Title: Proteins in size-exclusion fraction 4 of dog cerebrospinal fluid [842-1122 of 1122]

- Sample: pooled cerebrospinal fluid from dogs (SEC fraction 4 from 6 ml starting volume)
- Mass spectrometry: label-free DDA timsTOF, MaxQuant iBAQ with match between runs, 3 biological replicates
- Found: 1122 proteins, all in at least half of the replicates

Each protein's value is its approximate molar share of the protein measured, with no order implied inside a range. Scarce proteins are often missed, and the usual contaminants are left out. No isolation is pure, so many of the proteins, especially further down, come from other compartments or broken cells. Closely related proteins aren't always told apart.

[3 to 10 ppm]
Gene name	Protein name
A4GALT	Alpha-1,4-N-acetylglucosaminyltransferase
ABHD14A	AB hydrolase-1 domain-containing protein
ACTR2	Actin related protein 2
ACTR3	Actin-like protein 3
ADAM10	Disintegrin and metalloproteinase domain-containing protein 10
ADGRG6	Adhesion G protein-coupled receptor G6
ADH5	S-(hydroxymethyl)glutathione dehydrogenase
ALDH7A1	Aldehyde dehydrogenase (NAD(+))
ALDH9A1	Aldehyde dehydrogenase 9 family member A1
AP1B1	Adaptor related protein complex 1 subunit beta 1
AP2B1	AP complex subunit beta
APC	APC regulator of WNT signaling pathway
ARHGAP1	Rho GTPase activating protein 1
ARL13B	ADP ribosylation factor like GTPase 13B
ATF6B	Activating transcription factor 6 beta
ATP6V1G1	V-type proton ATPase subunit G 1
ATRN	Attractin
AXL	Receptor protein-tyrosine kinase
BBS1	BBS1 domain-containing protein
BST1	ADP-ribosyl cyclase/cyclic ADP-ribose hydrolase
C17H1orf68	Chromosome 17 C1orf68 homolog
CACNA2D2	Calcium voltage-gated channel auxiliary subunit alpha2delta 2
CADM2	Cell adhesion molecule 2
CADM4	Cell adhesion molecule 4
CALR	Calreticulin
CAND1	Cullin associated and neddylation dissociated 1
CAPG	Macrophage-capping protein
CAPNS1	Calcium-activated neutral proteinase small subunit
CBLN4	Cerebellin 4 precursor
CCT4	T-complex protein 1 subunit delta
CCT6B	Uncharacterized protein
CCT8	CCT-theta
CDH1	Cadherin-1
CEACAM1	Uncharacterized protein
CHPF	Hexosyltransferase
CLIC4	Chloride intracellular channel protein
CLTC	Clathrin heavy chain
CPD	Carboxypeptidase D
CPNE3	Copine 3
CPXM1	Carboxypeptidase X, M14 family member 1
CREG1	Cellular repressor of E1A stimulated genes 1
CRIP2	Cysteine rich protein 2
CRYAB	Alpha(B)-crystallin
CRYZ	PKS_ER domain-containing protein
CSPG5	Chondroitin sulfate proteoglycan 5
CUTA	CutA divalent cation tolerance homolog
DCXR	Dicarbonyl and L-xylulose reductase
DMKN	Dermokine
DPP4	Dipeptidyl peptidase 4
ECHDC1	Ethylmalonyl-CoA decarboxylase 1
ELOB	Elongin B
ENO3	2-phospho-D-glycerate hydro-lyase
ESD	S-formylglutathione hydrolase
ESM1	Endothelial cell specific molecule 1
EXT1	Exostosin-1
EXT2	Exostosin glycosyltransferase 2
F13B	Coagulation factor XIII B chain
F1PP29	Uncharacterized protein
FABP3	Fatty acid binding protein 3
FAM234A	Family with sequence similarity 234 member A
FGFR1	Fibroblast growth factor receptor
FLNC	Filamin C
FLOT1	Flotillin
FLRT2	Fibronectin leucine rich transmembrane protein 2
FUCA1	Tissue alpha-L-fucosidase
GALNT2	Polypeptide N-acetylgalactosaminyltransferase
GAS1	Growth arrest specific 1
GDI2	Rab GDP dissociation inhibitor beta
GNA13	G protein subunit alpha 13
GPR37	G protein-coupled receptor 37
GRIA4	Glutamate receptor
HPRT1	Hypoxanthine-guanine phosphoribosyltransferase
HS6ST1	Heparan-sulfate 6-O-sulfotransferase
HSPA2	Heat shock protein family A (Hsp70) member 2
IFT172	Intraflagellar transport 172
IFT22	Intraflagellar transport 22
IFT57	Intraflagellar transport protein 57 homolog
IFT80	WD_REPEATS_REGION domain-containing protein
IFT81	Intraflagellar transport 81
IGFALS	Insulin like growth factor binding protein acid labile subunit
IGFBP4	Insulin-like growth factor-binding protein 4
IMPA1	Inositol-1-monophosphatase
ISLR2	Immunoglobulin superfamily containing leucine rich repeat 2
ITGA1	Integrin subunit alpha 1
ITGB1	Integrin beta
JAG1	Delta-like protein
KIFAP3	Kinesin associated protein 3
L1CAM	L1 cell adhesion molecule
LCA5	Lebercilin LCA5
LCNL1	Lipocln_cytosolic_FA-bd_dom domain-containing protein
LGI2	Leucine rich repeat LGI family member 2
LOC100688842	Lipocln_cytosolic_FA-bd_dom domain-containing protein
LOC100855913	Myeloid associated differentiation marker
LOC485469	Uncharacterized protein
LRRC57	Uncharacterized protein
MAN1A1	alpha-1,2-Mannosidase
MAN2A1	Alpha-mannosidase
MCAM	Uncharacterized protein
MIA3	MIA SH3 domain ER export factor 3
MMRN2	Multimerin 2
NASP	Alcohol dehydrogenase
NDNF	Protein NDNF
NDRG1	N-myc downstream-regulated gene 1 protein
NECTIN1	Nectin cell adhesion molecule 1
NLGN2	Neuroligin 2
NTRK2	Neurotrophic receptor tyrosine kinase 2
OLFML2A	Olfactomedin like 2A
PFKM	ATP-dependent 6-phosphofructokinase, muscle type
PFKP	6-phosphofructokinase
PLBD2	Phospholipase B-like
PLXNB1	Plexin B1
PODXL	Podocalyxin
PPA1	Inorganic diphosphatase
PPP1CB/PPP1CC/PPP1CA	Serine/threonine-protein phosphatase PP1-beta catalytic subunit
PPP1R1B	
PRKACA	cAMP-dependent protein kinase catalytic subunit alpha
PRMT5	Protein arginine N-methyltransferase 5
PSMA2	Proteasome subunit alpha type
PTGR1	15-oxoprostaglandin 13-reductase
PTPRC	Protein-tyrosine-phosphatase
PTPRD	Protein-tyrosine-phosphatase
PTPRS	Protein-tyrosine-phosphatase
PXDN	Peroxidase
RECK	Reversion inducing cysteine rich protein with kazal motifs
RPN2	Dolichyl-diphosphooligosaccharide--protein glycosyltransferase subunit 2
RPS3	Small ribosomal subunit protein uS3
RPSA	40S ribosomal protein SA
RRAS	RAS related
SEMA3G	Semaphorin 3G
SERPINB1	Serpin family B member 1
SHH	Hedgehog protein
SKP1	S-phase kinase-associated protein 1
SLC13A4	Solute carrier family 13 member 4
SLC2A1	Glucose transporter type 1, erythrocyte/brain
SLC2A12	Solute carrier family 2 member 12
SLC39A10	Solute carrier family 39 member 10
SLC6A20	Solute carrier family 6 member 20
STK39	Non-specific serine/threonine protein kinase
STOM	Stomatin
SULF2	Sulfatase 2
sulfo1	Sulfotransferase
TGOLN2	Uncharacterized protein
TMEM132C	Transmembrane protein 132C
TMEM132E	Transmembrane protein 132E
TOR1B	Torsin
TUBA4A	Tubulin alpha chain
WDR1	WD repeat domain 1
WDR35	WD repeat-containing protein 35

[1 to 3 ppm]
Symbol	Name
ACTN1	Actinin alpha 1
ADAMTS4	ADAM metallopeptidase with thrombospondin type 1 motif 4
ADAMTSL2	ADAMTS like 2
AHCY	Adenosylhomocysteinase
AHNAK	AHNAK nucleoprotein
AHSA1	Activator of HSP90 ATPase activity 1
ALDH1A1	Aldehyde dehydrogenase 1 family member A1
ALDH1A2	Aldehyde dehydrogenase 1 family member A2
ALDH1L1	Uncharacterized protein
AMH	Muellerian-inhibiting factor
ANXA3	Annexin
AP2A1	AP-2 complex subunit alpha
ART3	NAD(P)(+)--arginine ADP-ribosyltransferase
ATP2B1	Calcium-transporting ATPase
ATP5F1B	ATP synthase F(1) complex catalytic subunit beta, mitochondrial
ATP6V1A	H(+)-transporting two-sector ATPase
CAB39	Calcium binding protein 39
CAP1	Adenylyl cyclase-associated protein
CAPN1	Calcium-activated neutral proteinase 1
CAPN2	Calcium-activated neutral proteinase 2
CCT7	60 kDa chaperonin
CD38	2-phospho-ADP-ribosyl cyclase
CDH23	Cadherin related 23
CHRD	Chordin
CHST10	Carbohydrate sulfotransferase
CLUAP1	Clusterin associated protein 1
CNP	2,3-cyclic-nucleotide 3-phosphodiesterase
CRB2	Uncharacterized protein
DCHS1	Dachsous cadherin-related 1
DDX39B	Spliceosome RNA helicase DDX39B
DMBT1	Deleted in malignant brain tumors 1 protein
EFCAB14	EF-hand calcium binding domain 14
EHD4	EH domain containing 4
ENTPD5	Ectonucleoside triphosphate diphosphohydrolase 5 (inactive)
F1PUV8	Uncharacterized protein
FAM126A	Family with sequence similarity 126 member A
FAM20B	FAM20B glycosaminoglycan xylosylkinase
FGFR4	Fibroblast growth factor receptor
FHL1	Four and a half LIM domains 1
FRRS1L	Ferric chelate reductase 1 like
GASK1A	Golgi associated kinase 1A
GFRA2	GDNF family receptor alpha-2
GLTP	Ion_trans domain-containing protein
H6PD	Hexose-6-phosphate dehydrogenase/glucose 1-dehydrogenase
HAVCR1	Uncharacterized protein
ICAM5	Intercellular adhesion molecule 5
IFT52	Intraflagellar transport 52
IFT74	Intraflagellar transport 74
IGF2R	Insulin like growth factor 2 receptor
IL1RAP	Interleukin 1 receptor accessory protein
INPP5E	Inositol polyphosphate-5-phosphatase E
ITGAL	Integrin subunit alpha L
KIF5B	Kinesin-like protein
LGI1	LRRCT domain-containing protein
LOC100688446	Uncharacterized protein
LOXL3	Lysyl oxidase homolog
LRRC4B	Leucine rich repeat containing 4B
LRRN1	Leucine rich repeat neuronal 1
LTA4H	Leukotriene A(4) hydrolase
MXRA8	Matrix remodeling-associated protein 8
NEK9	NIMA related kinase 9
NPEPPS	Aminopeptidase
NRP2	Neuropilin
NWD1	NACHT and WD repeat domain containing 1
P4HB	Prolyl 4-hydroxylase subunit beta
PCDH7	Protocadherin 7
PCDH9	Protocadherin 9
PDCD1LG2	Programmed cell death 1 ligand 2
PFKL	ATP-dependent 6-phosphofructokinase
PGLYRP2	Peptidoglycan recognition protein 2
PLAUR	Plasminogen activator, urokinase receptor
PPP2R1A	Protein phosphatase 2 scaffold subunit Aalpha
PRKAR2A	Protein kinase cAMP-dependent type II regulatory subunit alpha
PRSS23	Serine protease
PTGFRN	Prostaglandin F2 receptor inhibitor
PTPRG	Protein-tyrosine-phosphatase
PTPRM	Protein-tyrosine-phosphatase
PYGB	Alpha-1,4 glucan phosphorylase
QSOX2	Sulfhydryl oxidase
RAB22A	Ras-related protein Rab-22A
RACK1	Receptor for activated C kinase 1
RFNG	RFNG O-fucosylpeptide 3-beta-N-acetylglucosaminyltransferase
RUVBL2	RuvB-like helicase
SELENBP1	Selenium binding protein 1
SEMA4B	Semaphorin 4B
SEMA7A	Semaphorin 7A
SGCE	Epsilon-sarcoglycan
SIAE	Sialic acid acetylesterase
SIRPA	Uncharacterized protein
SLC38A10	Solute carrier family 38 member 10
SNTB1	Syntrophin beta 1
TKFC	ATP-dependent dihydroxyacetone kinase
TPP1	Tripeptidyl-peptidase 1
TREM2	Triggering receptor expressed on myeloid cells 2
TTC26	Intraflagellar transport protein 56

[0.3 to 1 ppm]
Gene	Description
ADAMTS13	ADAM metallopeptidase with thrombospondin type 1 motif 13
ADGRL1	Adhesion G protein-coupled receptor L1
ADGRL3	Adhesion G protein-coupled receptor L3
ASXL1	ASXL transcriptional regulator 1
CAMK2G	Calcium/calmodulin-dependent protein kinase
CEL	Carboxyl ester lipase
CELSR2	Cadherin EGF LAG seven-pass G-type receptor 2
CNDP2	Carnosine dipeptidase 2
CTNNB1	Catenin beta-1
CYFIP1	Cytoplasmic FMR1-interacting protein
DYNC2H1	Cytoplasmic dynein 2 heavy chain 1
EIF4A2	RNA helicase
EPB41L2	Erythrocyte membrane protein band 4.1 like 2
FAT4	FAT atypical cadherin 4
FRAS1	Fraser extracellular matrix complex subunit 1
GLUL	Glutamine synthetase
HARS1	Histidine--tRNA ligase, cytoplasmic
HSPD1	60 kDa chaperonin
IDE	Insulin degrading enzyme
IFT122	Intraflagellar transport protein 122 homolog
IFT46	Intraflagellar transport protein 46 homolog
ITGAV	Integrin subunit alpha V
MFNG	O-fucosylpeptide 3-beta-N-acetylglucosaminyltransferase
MXRA5	Matrix remodeling associated 5
MYOF	Myoferlin
NDST1	[Heparan sulfate]-glucosamine N-sulfotransferase
PAICS	AIR carboxylase
PDIA3	Protein disulfide-isomerase
PTPRK	Protein-tyrosine-phosphatase
ROBO4	Roundabout guidance receptor 4
SEMA6A	Semaphorin 6A
SEMA6D	Semaphorin 6D
TLN1	Talin 1
TMEM132D	Transmembrane protein 132D

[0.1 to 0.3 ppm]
Gene	Name
DMD	Dystrophin
MYH10	Myosin heavy chain 10

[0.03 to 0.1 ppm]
Gene name	Name
FKBP4	Peptidylprolyl isomerase
PCDH17	Protocadherin 17